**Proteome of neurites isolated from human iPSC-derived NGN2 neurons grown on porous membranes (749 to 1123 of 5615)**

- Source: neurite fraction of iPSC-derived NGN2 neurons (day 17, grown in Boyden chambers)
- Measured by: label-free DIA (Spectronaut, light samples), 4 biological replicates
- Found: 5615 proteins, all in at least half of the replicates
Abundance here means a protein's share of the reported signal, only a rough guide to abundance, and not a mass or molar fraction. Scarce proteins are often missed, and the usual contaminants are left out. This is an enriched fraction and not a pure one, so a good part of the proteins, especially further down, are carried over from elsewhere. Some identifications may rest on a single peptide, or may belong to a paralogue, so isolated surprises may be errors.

gene	amount (ppm)	seen in	known location
UQCRC1	190	4/4	mitochondrion
NDUFA2	190	4/4	mitochondrion
CBARP	190	4/4	cytoplasmic vesicle and secretory vesicle
CD47	190	4/4	cell membrane
KRAS	190	4/4	cell membrane and endomembrane system
AKR1B1	190	4/4	cytoplasm
STARD9	190	4/4	cytoplasm and cytoskeleton
BCAT1	190	4/4	cytoplasm
ATP5ME	190	4/4	mitochondrion
PPAT	190	4/4	
PSMD12	190	4/4	
MYH9	190	4/4	cytoplasm and cytoskeleton
CTBP1	190	4/4	cytoplasm and nucleus
UBE2O	190	4/4	cytoplasm and nucleus
GNL1	190	4/4	
EIF5	180	4/4	cytoplasm
CBL	180	4/4	cytoplasm and cell membrane
RFC2	180	4/4	nucleus
SLC2A1	180	4/4	cell membrane and melanosome
PPIL1	180	4/4	nucleus
FDPS	180	4/4	cytoplasm
CSTB	180	4/4	cytoplasm and nucleus
VPS29	180	4/4	cytoplasm and membrane
TSN	180	4/4	cytoplasm and nucleus
AKR1A1	180	4/4	cytoplasm and cytosol
ALDH6A1	180	4/4	mitochondrion
VARS1	180	4/4	
AP3M1	180	4/4	Golgi and cytoplasmic vesicle membrane
PCCA	180	4/4	mitochondrion
APOE	180	4/4	secreted and extracellular space
PSAT1	180	4/4	
PALS2	180	4/4	membrane
PLBD2	180	4/4	lysosome
VKORC1L1	180	4/4	endoplasmic reticulum
TMEM35A	180	4/4	peroxisome and cytoplasmic vesicle
PGM2L1	180	4/4	cytoplasm and cytosol
NLGN4X	180	4/4	cell membrane and postsynaptic density membrane
CSNK2A2	180	4/4	nucleus and cytoplasm
ATP6V1G1	180	4/4	apical cell membrane
PPM1A	180	4/4	nucleus and cytoplasm
GATD1	180	4/4	secreted and early endosome
SCRIB	180	4/4	cell membrane and cell junction
IPO7	180	4/4	cytoplasm and nucleus
SLC4A10	180	4/4	basolateral cell membrane and apical cell membrane
LONP1	180	4/4	mitochondrion
EWSR1	180	4/4	nucleus and cytoplasm
ATP6V1C1	180	4/4	cytoplasmic vesicle and secretory vesicle
CLASP1	180	4/4	cytoplasm and cytoskeleton
HNRNPK	180	4/4	cytoplasm and nucleus
PITHD1	180	4/4	cytoplasm
ALDH2	170	4/4	mitochondrion
ANXA2	170	4/4	secreted and extracellular space
PFKP	170	4/4	cytoplasm
NLN	170	4/4	mitochondrion and cytoplasm
ESYT1	170	4/4	endoplasmic reticulum and cell membrane
TMOD2	170	4/4	cytoplasm and cytoskeleton
PPP2R5E	170	4/4	cytoplasm
TMED10	170	4/4	endoplasmic reticulum and Golgi
SUSD2	170	4/4	cell membrane
VAPB	170	4/4	endoplasmic reticulum
LARS1	170	4/4	cytoplasm
ALDH5A1	170	4/4	mitochondrion
GSS	170	4/4	
DDB1	170	4/4	cytoplasm and nucleus
POR	170	4/4	endoplasmic reticulum
UBE2Z	170	4/4	cytoplasm and nucleus
LIN7C	170	4/4	cell membrane and basolateral cell membrane
DCTN4	170	4/4	cytoplasm and cytoskeleton
NME3	170	4/4	mitochondrion and cytoplasm
TMEM167A	170	4/4	Golgi
TBC1D24	170	4/4	cell membrane and cytoplasm
EIF4A2	170	4/4	
PSMA4	170	4/4	cytoplasm and nucleus
PPFIA2	170	4/4	cytoplasm and cell surface
NAV1	170	4/4	cytoplasm and cytoskeleton
EPS15L1	170	4/4	cell membrane and nucleus
TCAF1	170	4/4	cell membrane
LYPLA1	170	4/4	cytoplasm and cell membrane
TMEM65	170	4/4	cell membrane and mitochondrion
DTD1	170	4/4	nucleus and cytoplasm
PACS1	170	4/4	Golgi
CCDC51	170	4/4	mitochondrion
GNG2	170	4/4	cell membrane
SEPTIN6	170	4/4	cytoplasm and cytoskeleton
SLC39A10	170	4/4	cell membrane and apical cell membrane
PTGES2	170	4/4	Golgi and cytoplasm
LNPK	170	4/4	endoplasmic reticulum
PPP2R5D	170	4/4	cytoplasm and nucleus
ABHD16A	160	4/4	membrane
TOLLIP	160	4/4	cytoplasm and endosome
MEAK7	160	4/4	membrane and cytoplasm
TXNRD1	160	4/4	cytoplasm and nucleus
AARSD1	160	4/4	cytoplasm
PSMD13	160	4/4	
SRCIN1	160	4/4	cytoplasm and cytoskeleton
RAB2B	160	4/4	cell membrane and endoplasmic reticulum
SH3GL2	160	4/4	cytoplasm and membrane
EIF4B	160	4/4	
NT5C2	160	4/4	cytoplasm and cytosol
CNTNAP1	160	4/4	membrane and cell junction
STUB1	160	4/4	cytoplasm and nucleus
COX5B	160	4/4	mitochondrion
VPS26B	160	4/4	cytoplasm and membrane
SARM1	160	4/4	cytoplasm and cell projection
WARS1	160	4/4	cytoplasm
NDUFB9	160	4/4	mitochondrion
GNG3	160	4/4	cell membrane
HDHD2	160	4/4	
IGF2BP1	160	4/4	nucleus and cytoplasm
LRPPRC	160	4/4	mitochondrion and nucleus
DLD	160	4/4	mitochondrion and nucleus
ASMTL	160	4/4	
RAB21	160	4/4	endoplasmic reticulum and Golgi
PAM	160	4/4	cytoplasmic vesicle and secretory vesicle membrane
RAP2A	160	4/4	midbody and cell projection
KIF11	160	3/4	cytoplasm and cytoskeleton
PRKCA	160	4/4	cytoplasm and cell membrane
TPRG1L	160	4/4	cytoplasmic vesicle and secretory vesicle
AK2	160	4/4	mitochondrion
TXNL1	160	4/4	cytoplasm and nucleus
PSMC4	160	4/4	cytoplasm and nucleus
WIPF2	160	4/4	cytoplasm and cytoskeleton
TMEM11	160	4/4	mitochondrion
GGT7	160	4/4	membrane
DYNLL1	160	4/4	cytoplasm and cytoskeleton
ATP6V1G2	160	4/4	melanosome and cytoplasmic vesicle
ENDOD1	160	4/4	secreted
SPECC1L	160	4/4	cytoplasm and cytoskeleton
LANCL1	160	4/4	cytoplasm and cell membrane
SRSF11	160	3/4	nucleus
HUWE1	160	4/4	cytoplasm and nucleus
CYFIP1	160	4/4	cytoplasm and perinuclear region
EZR	150	4/4	apical cell membrane and cell projection
GDI1	150	4/4	cytoplasm and Golgi
PSMB2	150	4/4	cytoplasm and nucleus
WDR47	150	4/4	cytoplasm and cytoskeleton
ATAD1	150	4/4	mitochondrion and peroxisome
DPP3	150	4/4	cytoplasm and cytosol
MARCKS	150	4/4	cell membrane and cytoplasm
AP3S1	150	4/4	Golgi and cytoplasmic vesicle membrane
RPS14	150	4/4	cytoplasm and nucleus
AIDA	150	4/4	
KATNAL1	150	4/4	cytoplasm and cytoskeleton
MARCHF5	150	4/4	mitochondrion and endoplasmic reticulum
AKR7A2	150	4/4	mitochondrion and Golgi
CNNM2	150	4/4	cell membrane
SH3GL1	150	4/4	cytoplasm and early endosome membrane
PAIP1	150	4/4	cytoplasm
PAK3	150	4/4	cytoplasm
CORO1A	150	4/4	cytoplasm and cytoskeleton
CDIPT	150	4/4	endoplasmic reticulum and cell membrane
RAP2B	150	4/4	recycling endosome membrane
SRC	150	4/4	cell membrane and mitochondrion
ADO	150	4/4	
PGAM1	150	4/4	
PRXL2A	150	4/4	cytoplasm and secreted
HIBCH	150	4/4	mitochondrion
PPP5C	150	4/4	nucleus and cytoplasm
SH3BGRL	150	4/4	cytoplasm and cytosol
TMEM50A	150	4/4	membrane
MYL6	150	4/4	
NDRG3	150	4/4	
ARHGEF7	150	4/4	cell junction and focal adhesion
KDM2B	150	2/4	nucleus and nucleolus
FLII	150	4/4	nucleus and cytoplasm
UBR4	150	4/4	cytoplasm and cytoskeleton
EXOC7	150	4/4	cytoplasm and cytosol
ECI1	150	4/4	mitochondrion
PGRMC1	150	4/4	microsome membrane and smooth endoplasmic reticulum membrane
CACNG6	150	3/4	cell membrane
CSK	150	4/4	cytoplasm and cell membrane
UBFD1	150	4/4	
PLCL1	150	4/4	cytoplasm
EIF4H	150	4/4	cytoplasm and perinuclear region
RMDN3	150	4/4	mitochondrion and cytoplasm
MYO1C	150	4/4	cytoplasm and nucleus
TPM2	150	4/4	cytoplasm and cytoskeleton
AAK1	150	4/4	cell membrane and membrane
TMEM43	150	4/4	endoplasmic reticulum and nucleus
PRKACB	150	4/4	cytoplasm and cell membrane
FLOT1	150	4/4	cell membrane and endosome
EEF1D	150	4/4	nucleus
DIABLO	150	4/4	mitochondrion and cytoplasm
NDUFAF3	150	4/4	nucleus and mitochondrion
HSDL1	150	4/4	mitochondrion
ITSN1	150	4/4	endomembrane system and synapse
SGIP1	150	4/4	membrane and clathrin-coated pit
SMAP1	150	4/4	cell membrane
MTCL3	150	4/4	membrane
MAPK3	150	4/4	cytoplasm and nucleus
MAP1LC3A	150	4/4	cytoplasmic vesicle and autophagosome membrane
ESYT2	150	4/4	cell membrane and endoplasmic reticulum
PDIA4	150	4/4	endoplasmic reticulum and melanosome
ARF6	140	4/4	cytoplasm and cytosol
NIT1	140	4/4	mitochondrion and cytoplasm
ENO3	140	4/4	cytoplasm
DPM1	140	4/4	endoplasmic reticulum
DBNL	140	4/4	cytoplasm and cytoskeleton
PMPCA	140	4/4	mitochondrion
ANKFY1	140	4/4	cytoplasm and endosome membrane
GATD3	140	4/4	mitochondrion
BAG6	140	4/4	cytoplasm and cytosol
SND1	140	4/4	cytoplasm and nucleus
SOD1	140	4/4	cytoplasm and nucleus
BRSK1	140	4/4	cytoplasm and nucleus
STK39	140	4/4	cytoplasm and nucleus
PSMA5	140	4/4	cytoplasm and nucleus
SRRT	140	4/4	nucleus and nucleoplasm
RECQL4	140	2/4	cytoplasm and nucleus
AGPAT1	140	4/4	endoplasmic reticulum
KLC4	140	4/4	cytoplasm and cytoskeleton
SHTN1	140	4/4	perikaryon and cell projection
H2BC5/H2BC4/H2BC18/…	140	4/4	nucleus and chromosome
LTA4H	140	4/4	cytoplasm
ROBO1	140	4/4	cell membrane and cell projection
NUTF2	140	4/4	cytoplasm and cytosol
RAB5C	140	4/4	cell membrane and early endosome membrane
MAPRE3	140	4/4	cytoplasm and cytoskeleton
LAP3	140	4/4	cytoplasm
BSCL2	140	4/4	endoplasmic reticulum and lipid droplet
NRCAM	140	4/4	cell membrane and cell projection
GABARAPL2	140	4/4	cytoplasmic vesicle and autophagosome
GRIPAP1	140	4/4	early endosome membrane and recycling endosome membrane
TPP2	140	4/4	cytoplasm and nucleus
HIP1	140	4/4	cytoplasm and nucleus
SLC12A2	140	4/4	basolateral cell membrane
PSMB5	140	4/4	cytoplasm and nucleus
IGSF3	140	4/4	membrane
GPX4	140	4/4	mitochondrion and cytoplasm
DNAJB1	140	4/4	cytoplasm and nucleus
TMEFF1	140	4/4	cell membrane
CRABP2	140	4/4	cytoplasm and endoplasmic reticulum
PLCG1	140	4/4	cell projection and lamellipodium
FNBP1L	140	4/4	cytoplasm and cytoskeleton
ATP5PD	140	4/4	mitochondrion
UBA6	140	4/4	
TMX4	140	4/4	nucleus and endoplasmic reticulum
PDCD6	140	4/4	endoplasmic reticulum and cytoplasmic vesicle
HNRNPA1	140	4/4	nucleus and cytoplasm
MRPL38	140	4/4	mitochondrion
SCAMP3	140	4/4	membrane
VANGL2	140	4/4	cell membrane
RBM10	140	3/4	nucleus
DHCR7	140	4/4	endoplasmic reticulum
OAT	140	4/4	mitochondrion
PARN	140	4/4	nucleus and cytoplasm
ELOB	140	4/4	nucleus
AFDN	140	4/4	cell junction and adherens junction
MSN	140	4/4	cell membrane and cytoplasm
DNAJB11	140	4/4	endoplasmic reticulum
TP53I3	140	4/4	
UBE2D3	140	4/4	cell membrane and endosome membrane
EXOC4	140	4/4	midbody and midbody ring
DHCR24	140	4/4	endoplasmic reticulum and Golgi
PCYOX1	140	4/4	lysosome
C11orf68	140	4/4	
ACTR3B	140	4/4	cytoplasm and cytoskeleton
ATCAY	140	4/4	cell projection and axon
STRN	130	4/4	cytoplasm and membrane
GPRIN1	130	4/4	cell membrane and cell projection
TTLL12	130	4/4	cytoplasm and midbody
TP53I11	130	4/4	membrane
SYT7	130	4/4	cell membrane and presynaptic cell membrane
MB21D2	130	4/4	
MT-ND1	130	4/4	mitochondrion
PLPPR3	130	4/4	membrane
SRGAP3	130	4/4	
SLC1A2	130	4/4	cell membrane
ATL1	130	4/4	endoplasmic reticulum and Golgi
CAMSAP3	130	4/4	cytoplasm and cytoskeleton
CYB5B	130	4/4	mitochondrion
P2RX3	130	4/4	cell membrane
FGD4	130	4/4	cytoplasm and cytoskeleton
GUK1	130	4/4	photoreceptor inner segment and cytoplasm
CPNE3	130	4/4	nucleus and cytoplasm
LDHA	130	4/4	cytoplasm
ACSL1	130	4/4	mitochondrion and peroxisome
VCL	130	4/4	cell membrane and cell junction
VWA5A	130	4/4	
NSDHL	130	4/4	endoplasmic reticulum and lipid droplet
NDUFA6	130	4/4	mitochondrion
RAB5A	130	4/4	cell membrane and early endosome membrane
GDPD1	130	4/4	cytoplasm and membrane
MTAP	130	4/4	cytoplasm and nucleus
NT5DC2	130	4/4	cytoplasm
ISOC1	130	4/4	
PCBP1	130	4/4	nucleus and cytoplasm
ATP8A1	130	4/4	cytoplasmic vesicle and secretory vesicle
ACSL3	130	4/4	mitochondrion and peroxisome
GAPVD1	130	4/4	membrane and endosome
XKR7	130	4/4	cell membrane
ATP5MJ	130	4/4	mitochondrion
ANXA7	130	4/4	
CBR1	130	4/4	cytoplasm
PSMD5	130	4/4	
SAR1A	130	4/4	endoplasmic reticulum and Golgi
RAC2	130	3/4	cytoplasm
MCU	130	4/4	mitochondrion
CHAMP1	130	2/4	nucleus and chromosome
KIF3A	130	4/4	cytoplasm and cytoskeleton
RIC8A	130	4/4	cytoplasm and cell cortex
ITGB1	130	4/4	cell membrane and cell projection
EPHB2	130	4/4	cell membrane and cell projection
SEC22B	130	4/4	endoplasmic reticulum and Golgi
SACM1L	130	4/4	endoplasmic reticulum and Golgi
LARP1	130	4/4	cytoplasm and cytoplasmic granule
MMS19	130	4/4	nucleus and cytoplasm
HSD17B12	130	4/4	endoplasmic reticulum
FAM171A2	130	4/4	membrane
ARPC3	130	4/4	cytoplasm and cytoskeleton
AGAP3	130	4/4	cytoplasm
TBCD	130	4/4	cell junction and tight junction
GSK3A	130	4/4	
CHP1	130	4/4	nucleus and cytoplasm
TPPP	130	4/4	Golgi and cytoplasm
RPL13	130	4/4	cytoplasm
ABI2	130	4/4	cytoplasm and nucleus
CAPN2	130	4/4	cytoplasm and cell membrane
PRKAA1	130	4/4	cytoplasm and nucleus
SNAPC3	130	4/4	nucleus
RTN4RL2	130	4/4	cell membrane and membrane raft
ATP8A2	130	4/4	membrane and Golgi
ACACA	130	4/4	cytoplasm and cytosol
DIRAS1	130	4/4	cell membrane
LDAH	130	4/4	lipid droplet and endoplasmic reticulum
TSFM	130	4/4	mitochondrion
DNAJA1	130	4/4	membrane and cytoplasm
PTPN1	130	4/4	endoplasmic reticulum
SLC4A8	130	4/4	apical cell membrane and basolateral cell membrane
PPP1R9B	130	4/4	cytoplasm and cytoskeleton
PRKAR2A	130	4/4	cytoplasm and cell membrane
WDR77	130	4/4	nucleus and cytoplasm
NUDT3	130	4/4	cytoplasm and nucleus
XKR4	130	4/4	cell membrane
PMVK	130	4/4	cytoplasm and cytosol
PSMD7	120	4/4	
AIP	120	4/4	cytoplasm
SNRNP200	120	4/4	nucleus
RPL23	120	4/4	cytoplasm
ALDH9A1	120	4/4	cytoplasm and cytosol
ENOPH1	120	4/4	cytoplasm and nucleus
GIT1	120	4/4	cytoplasm and synapse
ERP44	120	4/4	endoplasmic reticulum
NUBP1	120	4/4	cytoplasm and nucleus
TTYH3	120	4/4	cell membrane
CAMK2G	120	4/4	sarcoplasmic reticulum membrane
RNASEH2A	120	3/4	nucleus
SLC39A6	120	4/4	cell membrane and cell projection
DDX1	120	4/4	nucleus and cytoplasm
RAB3GAP2	120	4/4	cytoplasm and endoplasmic reticulum
ARL2	120	4/4	mitochondrion and cytoplasm
SH3PXD2B	120	4/4	cytoplasm and cell projection
WASF1	120	4/4	cytoplasm and cytoskeleton
MAP4K5	120	4/4	cytoplasm
GGCT	120	4/4	
DLAT	120	4/4	mitochondrion
DYNLRB1	120	4/4	cytoplasm and cytoskeleton
ADGRL3	120	4/4	cell membrane and postsynaptic cell membrane
WASL	120	4/4	cytoplasm and cytoskeleton
COPB1	120	4/4	cytoplasm and Golgi
HNRNPR	120	4/4	nucleus and microsome
PITPNM1	120	4/4	cytoplasm and Golgi
DDX31	120	4/4	nucleus and nucleolus
TMEM87A	120	4/4	cell membrane and Golgi
RANBP1	120	4/4	
GNL2	120	4/4	nucleus and nucleolus
TPD52L2	120	4/4	
SH3BGRL3	120	4/4	cytoplasm and cytosol
HECTD4	120	4/4	membrane
BLVRA	120	4/4	cytoplasm and cytosol
PPP3CC	120	4/4	mitochondrion
DNAJA3	120	4/4	mitochondrion and cytoplasm
CTTN	120	4/4	cytoplasm and cytoskeleton
EML5	120	4/4	cytoplasm and cytoskeleton
PANK4	120	4/4	cytoplasm